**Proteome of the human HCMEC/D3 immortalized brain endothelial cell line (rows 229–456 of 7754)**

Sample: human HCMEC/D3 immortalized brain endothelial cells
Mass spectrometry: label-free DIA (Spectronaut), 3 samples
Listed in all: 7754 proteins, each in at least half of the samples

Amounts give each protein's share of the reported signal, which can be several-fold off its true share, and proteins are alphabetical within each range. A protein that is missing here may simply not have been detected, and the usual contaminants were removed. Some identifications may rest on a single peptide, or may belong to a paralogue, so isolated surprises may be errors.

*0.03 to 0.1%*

| gene name | protein |
| --- | --- |
| ABCB1 | ATP-dependent translocase ABCB1 |
| ACLY | ATP-citrate synthase |
| ACTN4 | Alpha-actinin-4 |
| AHCY | Adenosylhomocysteinase |
| ALYREF | THO complex subunit 4 |
| ANP32A | Acidic leucine-rich nuclear phosphoprotein 32 family member A |
| ANPEP | Aminopeptidase N |
| APEX1 | DNA repair nuclease/redox regulator APEX1 |
| ARPC4 | Actin-related protein 2/3 complex subunit 4 |
| ATP1A1 | Sodium/potassium-transporting ATPase subunit alpha-1 |
| ATP1B3 | Sodium/potassium-transporting ATPase subunit beta-3 |
| ATP2A2 | Sarcoplasmic/endoplasmic reticulum calcium ATPase 2 |
| ATP5PD | ATP synthase peripheral stalk subunit d, mitochondrial |
| BANF1 | Barrier-to-autointegration factor |
| BASP1 | Brain acid soluble protein 1 |
| CAGE1 | Cancer-associated gene 1 protein |
| CALD1 | Caldesmon |
| CAPN2 | Calpain-2 catalytic subunit |
| CAPZB | F-actin-capping protein subunit beta |
| CAST | Calpastatin |
| CAV1 | Caveolin-1 |
| CAVIN1 | Caveolae-associated protein 1 |
| CBX3 | Chromobox protein homolog 3 |
| CCT2 | T-complex protein 1 subunit beta |
| CCT4 | T-complex protein 1 subunit delta |
| CCT5 | T-complex protein 1 subunit epsilon |
| CCT6A | T-complex protein 1 subunit zeta |
| CCT6B | T-complex protein 1 subunit zeta-2 |
| CCT7 | T-complex protein 1 subunit eta |
| CD59 | CD59 glycoprotein |
| CD63 | CD63 antigen |
| CDC37 | Hsp90 co-chaperone Cdc37 |
| CDKN2A | Cyclin-dependent kinase inhibitor 2A |
| CKAP4 | Cytoskeleton-associated protein 4 |
| CLTA | Clathrin light chain A |
| CNDP2 | Cytosolic non-specific dipeptidase |
| CNN3 | Calponin-3 |
| COPA | Coatomer subunit alpha |
| COTL1 | Coactosin-like protein |
| COX5A | Cytochrome c oxidase subunit 5A, mitochondrial |
| COX5B | Cytochrome c oxidase subunit 5B, mitochondrial |
| CS | Citrate synthase, mitochondrial |
| CSE1L | Exportin-2 |
| CSPG4 | Chondroitin sulfate proteoglycan 4 |
| CSRP1 | Cysteine and glycine-rich protein 1 |
| CSTB | Cystatin-B |
| CYB5B | Cytochrome b5 type B |
| CYB5R3 | NADH-cytochrome b5 reductase 3 |
| DDX21 | Nucleolar RNA helicase 2 |
| DDX39B | Spliceosome RNA helicase DDX39B |
| DDX3X | ATP-dependent RNA helicase DDX3X |
| DDX5 | Probable ATP-dependent RNA helicase DDX5 |
| DEK | Protein DEK |
| DHX15 | ATP-dependent RNA helicase DHX15 |
| DHX9 | ATP-dependent RNA helicase A |
| DKC1 | H/ACA ribonucleoprotein complex subunit DKC1 |
| DNAH7 | Dynein axonemal heavy chain 7 |
| DNAJB1 | DnaJ homolog subfamily B member 1 |
| DPY30 | Protein dpy-30 homolog |
| DSTN | Destrin |
| DUT | Deoxyuridine 5'-triphosphate nucleotidohydrolase, mitochondrial |
| DYNC1H1 | Cytoplasmic dynein 1 heavy chain 1 |
| EDF1 | Endothelial differentiation-related factor 1 |
| EFTUD2 | 116 kDa U5 small nuclear ribonucleoprotein component |
| EIF2S1 | Eukaryotic translation initiation factor 2 subunit 1 |
| EIF2S2 | Eukaryotic translation initiation factor 2 subunit 2 |
| EIF3C | Eukaryotic translation initiation factor 3 subunit C |
| EIF3G | Eukaryotic translation initiation factor 3 subunit G |
| EIF4A1 | Eukaryotic initiation factor 4A-I |
| EIF4G1 | Eukaryotic translation initiation factor 4 gamma 1 |
| EIF6 | Eukaryotic translation initiation factor 6 |
| ELAVL1 | ELAV-like protein 1 |
| EMD | Emerin |
| EWSR1 | RNA-binding protein EWS |
| FBL | rRNA 2'-O-methyltransferase fibrillarin |
| FLNB | Filamin-B |
| FUBP1 | Far upstream element-binding protein 1 |
| G6PD | Glucose-6-phosphate 1-dehydrogenase |
| GANAB | Neutral alpha-glucosidase AB |
| GDI2 | Rab GDP dissociation inhibitor beta |
| GLO1 | Lactoylglutathione lyase |
| GLUD1 | Glutamate dehydrogenase 1, mitochondrial |
| GNAI2 | Guanine nucleotide-binding protein G(i) subunit alpha-2 |
| GNG5 | Guanine nucleotide-binding protein G(I)/G(S)/G(O) subunit gamma-5 |
| GOT2 | Aspartate aminotransferase, mitochondrial |
| H1-2 | Histone H1.2 |
| H2AZ1/H2AZ2 | Histone H2A.Z |
| HADHB | Trifunctional enzyme subunit beta, mitochondrial |
| HAUS6 | HAUS augmin-like complex subunit 6 |
| HDLBP | Vigilin |
| HLA-B | HLA class I histocompatibility antigen, B alpha chain |
| HLA-C | HLA class I histocompatibility antigen, C alpha chain |
| HMGB2 | High mobility group protein B2 |
| HNRNPA0 | Heterogeneous nuclear ribonucleoprotein A0 |
| HNRNPA1 | Heterogeneous nuclear ribonucleoprotein A1 |
| HNRNPAB | Heterogeneous nuclear ribonucleoprotein A/B |
| HNRNPF | Heterogeneous nuclear ribonucleoprotein F |
| HNRNPH3 | Heterogeneous nuclear ribonucleoprotein H3 |
| HNRNPL | Heterogeneous nuclear ribonucleoprotein L |
| HSD17B10 | 3-hydroxyacyl-CoA dehydrogenase type-2 |
| HSPA4 | Heat shock 70 kDa protein 4 |
| HSPH1 | Heat shock protein 105 kDa |
| IFIT3 | Interferon-induced protein with tetratricopeptide repeats 3 |
| IFITM3 | Interferon-induced transmembrane protein 3 |
| ILF2 | Interleukin enhancer-binding factor 2 |
| ILF3 | Interleukin enhancer-binding factor 3 |
| IQGAP1 | Ras GTPase-activating-like protein IQGAP1 |
| ITGB1 | Integrin beta-1 |
| JPT1 | Jupiter microtubule associated homolog 1 |
| JPT2 | Jupiter microtubule associated homolog 2 |
| KATNAL2 | Katanin p60 ATPase-containing subunit A-like 2 |
| KHSRP | Far upstream element-binding protein 2 |
| KPNA2 | Importin subunit alpha-1 |
| KPNB1 | Importin subunit beta-1 |
| LAMP1 | Lysosome-associated membrane glycoprotein 1 |
| LAMP2 | Lysosome-associated membrane glycoprotein 2 |
| LMNB1 | Lamin-B1 |
| LRRC59 | Leucine-rich repeat-containing protein 59 |
| MAP4 | Microtubule-associated protein 4 |
| MOV10 | Helicase MOV-10 |
| MT-CO2 | Cytochrome c oxidase subunit 2 |
| MTHFD1 | C-1-tetrahydrofolate synthase, cytoplasmic |
| MYOF | Myoferlin |
| NACA | Nascent polypeptide-associated complex subunit alpha, muscle-specific form |
| NANS | N-acetylneuraminate-9-phosphate synthase |
| NAP1L4 | Nucleosome assembly protein 1-like 4 |
| NASP | Nuclear autoantigenic sperm protein |
| NKTR | NK-tumor recognition protein |
| NME1 | Nucleoside diphosphate kinase A |
| NONO | Non-POU domain-containing octamer-binding protein |
| NUDC | Nuclear migration protein nudC |
| OR1M1 | Olfactory receptor 1M1 |
| PABPC1 | Polyadenylate-binding protein 1 |
| PARK7 | Parkinson disease protein 7 |
| PARP1 | Poly [ADP-ribose] polymerase 1 |
| PC | Pyruvate carboxylase, mitochondrial |
| PCNA | Proliferating cell nuclear antigen |
| PDAP1 | 28 kDa heat- and acid-stable phosphoprotein |
| PDIA4 | Protein disulfide-isomerase A4 |
| PEBP1 | Phosphatidylethanolamine-binding protein 1 |
| PGD | 6-phosphogluconate dehydrogenase, decarboxylating |
| PHB2 | Prohibitin-2 |
| PLS1 | Plastin-1 |
| PLS3 | Plastin-3 |
| PPP1CA | Serine/threonine-protein phosphatase PP1-alpha catalytic subunit |
| PPP1R7 | Protein phosphatase 1 regulatory subunit 7 |
| PPP2CA | Serine/threonine-protein phosphatase 2A catalytic subunit alpha isoform |
| PRDX2 | Peroxiredoxin-2 |
| PRDX4 | Peroxiredoxin-4 |
| PRDX5 | Peroxiredoxin-5, mitochondrial |
| PRDX6 | Peroxiredoxin-6 |
| PRKCSH | Glucosidase 2 subunit beta |
| PRKDC | DNA-dependent protein kinase catalytic subunit |
| PSMA1 | Proteasome subunit alpha type-1 |
| PSMA7 | Proteasome subunit alpha type-7 |
| PSMB1 | Proteasome subunit beta type-1 |
| PSMB4 | Proteasome subunit beta type-4 |
| PSMC2 | 26S proteasome regulatory subunit 7 |
| PSME1 | Proteasome activator complex subunit 1 |
| PTBP1 | Polypyrimidine tract-binding protein 1 |
| PTMS | Parathymosin |
| RAB11B | Ras-related protein Rab-11B |
| RAB1B | Ras-related protein Rab-1B |
| RAB5C | Ras-related protein Rab-5C |
| RAC1 | Ras-related C3 botulinum toxin substrate 1 |
| RANGAP1 | Ran GTPase-activating protein 1 |
| RBMX | RNA-binding motif protein, X chromosome |
| RHOA | Transforming protein RhoA |
| RPL10 | Large ribosomal subunit protein uL16 |
| RPL10A | Large ribosomal subunit protein uL1 |
| RPL23A | Large ribosomal subunit protein uL23 |
| RPL24 | Large ribosomal subunit protein eL24 |
| RPL26L1 | Ribosomal protein uL24-like |
| RPL27 | Large ribosomal subunit protein eL27 |
| RPL28 | Large ribosomal subunit protein eL28 |
| RPL35 | Large ribosomal subunit protein uL29 |
| RPL38 | Large ribosomal subunit protein eL38 |
| RPL5 | Large ribosomal subunit protein uL18 |
| RPS13 | Small ribosomal subunit protein uS15 |
| RPS15 | Small ribosomal subunit protein uS19 |
| RPS15A | Small ribosomal subunit protein uS8 |
| RPS16 | Small ribosomal subunit protein uS9 |
| RPS17 | Small ribosomal subunit protein eS17 |
| RPS21 | Small ribosomal subunit protein eS21 |
| RPS27 | Small ribosomal subunit protein eS27 |
| RPS27L | Ribosomal protein eS27-like |
| RPS4X | Small ribosomal subunit protein eS4, X isoform |
| RPS7 | Small ribosomal subunit protein eS7 |
| RRBP1 | Ribosome-binding protein 1 |
| SEPTIN7 | Septin-7 |
| SERBP1 | SERPINE1 mRNA-binding protein 1 |
| SFPQ | Splicing factor, proline- and glutamine-rich |
| SH3BGRL3 | SH3 domain-binding glutamic acid-rich-like protein 3 |
| SLC25A24 | Mitochondrial adenyl nucleotide antiporter SLC25A24 |
| SLC3A2 | Amino acid transporter heavy chain SLC3A2 |
| SNU13 | NHP2-like protein 1 |
| SOD1 | Superoxide dismutase [Cu-Zn] |
| SRRM2 | Serine/arginine repetitive matrix protein 2 |
| SRSF1 | Serine/arginine-rich splicing factor 1 |
| SRSF4 | Serine/arginine-rich splicing factor 4 |
| SRSF7 | Serine/arginine-rich splicing factor 7 |
| SSB | Lupus La protein |
| STMN1 | Stathmin |
| STOML2 | Stomatin-like protein 2, mitochondrial |
| SUB1 | Activated RNA polymerase II transcriptional coactivator p15 |
| SUPT16H | FACT complex subunit SPT16 |
| TBCA | Tubulin-specific chaperone A |
| TCP1 | T-complex protein 1 subunit alpha |
| TFRC | Transferrin receptor protein 1 |
| THRAP3 | Thyroid hormone receptor-associated protein 3 |
| TMEM256 | Transmembrane protein 256 |
| TMSB10 | Thymosin beta-10 |
| TNKS1BP1 | 182 kDa tankyrase-1-binding protein |
| TNPO1 | Transportin-1 |
| TPT1 | Translationally-controlled tumor protein |
| TRA2B | Transformer-2 protein homolog beta |
| TRIM28 | Transcription intermediary factor 1-beta |
| TUBA8 | Tubulin alpha-8 chain |
| TUBB8 | Tubulin beta-8 chain |
| TXNRD1 | Thioredoxin reductase 1, cytoplasmic |
| U2AF2 | Splicing factor U2AF 65 kDa subunit |
| UBE2L3 | Ubiquitin-conjugating enzyme E2 L3 |
| UBE2N | Ubiquitin-conjugating enzyme E2 N |
| UBE2V1 | Ubiquitin-conjugating enzyme E2 variant 1 |
| VARS1 | Valine--tRNA ligase |
| VAT1 | Synaptic vesicle membrane protein VAT-1 homolog |
| VCL | Vinculin |
| XRCC5 | X-ray repair cross-complementing protein 5 |